== PF3D7_0912500 (SAP domain-containing protein, putative), Plasmodium falciparum [C0H535] ==

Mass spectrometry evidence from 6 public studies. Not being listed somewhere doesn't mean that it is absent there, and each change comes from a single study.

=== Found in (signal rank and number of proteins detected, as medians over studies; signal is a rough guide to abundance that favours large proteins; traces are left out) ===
gametocytes [#380 of 4300 (1 study)]
cultured cells (Plasmodium falciparum with Homo sapiens) [#420 of 2500 (1 study)]
cultured cells [#690 of 3800 (2 studies, 520 to 860)]
asexual blood stage (Plasmodium falciparum with Homo sapiens) [#1000 of 5900 (1 study)]
stage V gametocytes [#740 of 2300 (1 study)]

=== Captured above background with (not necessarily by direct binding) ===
PfAP2-P-3HA pull-down vs control pull-down [anti-HA immunoprecipitates from Plasmodium falciparum DiCre clone II3 parasites in human erythrocytes at 16 h post-invasion]: quantified only in PfAP2-P-3HA IP (n=3)